**Water stress and hypersensitive response domain-containing protein (VITISV_042205) in Vitis vinifera**

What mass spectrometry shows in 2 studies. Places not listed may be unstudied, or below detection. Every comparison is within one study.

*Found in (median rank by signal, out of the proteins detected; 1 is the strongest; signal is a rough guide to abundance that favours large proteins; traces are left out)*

* leaf petiole: rank 110 of 3900 (1 study)
* berry skin: rank 62 of 1000 (1 study)
* leaf petiole (Vitis vinifera with Grapevine red blotch virus): rank 130 of 4000 (1 study)
* berry skin (Vitis vinifera with Vitis labrusca): rank 72 of 820 (1 study)
* berry skin (Vitis vinifera with Vitis berlandieri with Vitis riparia): rank 97 of 1000 (1 study)
* young leaf: rank 310 of 2400 (1 study)
* young leaf (Vitis vinifera with Grapevine red blotch virus): rank 320 of 2400 (1 study)
* leaf (Vitis vinifera with Grapevine red blotch virus): rank 460 of 3000 (1 study)
* leaf: rank 520 of 2900 (1 study)